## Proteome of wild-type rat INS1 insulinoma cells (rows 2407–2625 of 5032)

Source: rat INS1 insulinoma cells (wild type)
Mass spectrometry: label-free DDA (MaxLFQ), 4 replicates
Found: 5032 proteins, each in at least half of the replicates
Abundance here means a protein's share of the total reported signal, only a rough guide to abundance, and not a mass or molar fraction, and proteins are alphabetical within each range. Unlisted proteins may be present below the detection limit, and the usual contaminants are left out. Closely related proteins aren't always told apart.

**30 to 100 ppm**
2510039O18Rikl
Anks1a
Arhgap31
Asmtl
Atf1
Bcap29
Bccip
Cask
Chmp1a
Coasy
Cpt1a
Cstf1
Ddx24
Dhrs1
Dnaaf5
Dpm1
Dusp3
Eef1e1
Exosc3
Fam193b
Gck
Glb1
Golga4
Hat1
LOC100912042
Lypla2
Maged1
Map7d2
Mical3
Mien1
Mrpl22
Mrpl42
Mrpl51
Mrps15
Ndufc2
Ndufs5
Nufip1
Otud4
Pak1
Pdcd10
Pdpk1
Polr2e
Ptpn23
Rab21
Rbm47
Rer1
Rfc3
Rpa2
Sacs
Scaf8
Scyl1
Setd7
Slc7a1
Smad2
Src
Stambp
Stx5
Trabd
Utp25
Wdr13
Zscan21

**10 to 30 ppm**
Aak1
Abhd16a
Acp6
Aff4
Ago2
Ak3
Akt1s1
Aldh4a1
Aldh6a1
Anapc1
Ap1m2
Arl6ip4
Atl3
Atp5f1e
Atp6v1f
Brox
C1h11orf98
Ccdc22
Ccnt1
Cd82
Cdk12
Cert1
Cltrn
Cnpy4
Cops7a
Cox5b
Cpped1
Cryzl1
Czib
Ddx19b
Ddx50
Dnajb12
Dph6
Dync1i1
Dynlt1
Efhd2
Elp3
Epb41
Ephx2
F7F163
Fadd
Flii
Gadd45gip1
Gcc2
Gcsh
Gemin5
Gfm2
Gga1
Glrx5
Gprasp1
Gprasp2
Grwd1
Gtf3c1
Gusb
Hells
Hmgcr
Hook1
Ica1
Ints7
Irf2bp1
Irgq
Isca1
Iscu
Iws1
Kdm6a
Kifbp
L2hgdh
Lbr
Lmbrd2
Lsm8
Lsr
Mapk7
Mbnl2
Mdc1
Mettl26
Micu1
Mid1
Mid1ip1
Mrpl13
Mrpl2
Mrpl38
Mrpl4
Mrpl40
Mrps35
Mrps7
Mrrf
Mtx2
Naa35
Nav1
Ndel1/Nde1
Ndufa4
Ndufb7
Nelfa
Nfrkb
Nsun4
Osgep
Paxbp1
Pcbp3
Pcdh1
Pex14
Pi4k2a
Pip4k2a
Plcb1
Pon2
Ppm1a
Prkag2
Prkrip1
Prpf38b
Psme4
Ptpn2
Rab3ip
Rbm28
Rfc5
Riok3
Rph3al
Rpp30
Rsbn1l
Rybp
Sbf1
Scg2
Scpep1
Sdf2l1
Septin8
Setdb1
Shq1
Slc12a7
Smap1
Smpd4
Snu13
Sp1
Sri
St14
Stat5b
Stk38
Tamm41
Taok3
Tbce
Tdrkh
Tmed7
Tmem87a
Tns3
Tpmt
Trim27
Trip10
Trip13
Trmt112
Tssc4
Tti1
Txndc15
Uba5
Ubl7
Uqcrq
Usp39
Utp18
Vps45
Wdr37
Zcchc8
Zmat2